== Equus caballus KLKB1 – Kallikrein B1 ==

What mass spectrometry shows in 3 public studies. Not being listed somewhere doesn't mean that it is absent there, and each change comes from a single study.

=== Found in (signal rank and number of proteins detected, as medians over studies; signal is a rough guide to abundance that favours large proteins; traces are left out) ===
* synovial fluid; rank 230 of 670 (1 study)
* deep digital flexor tendon; rank 2500 of 3900 (1 study)
* superficial digital flexor tendon; rank 2800 of 4600 (1 study)

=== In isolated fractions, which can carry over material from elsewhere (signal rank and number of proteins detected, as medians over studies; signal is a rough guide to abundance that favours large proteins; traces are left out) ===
* blood plasma, depleted of abundant proteins; rank 110 of 930 (1 study)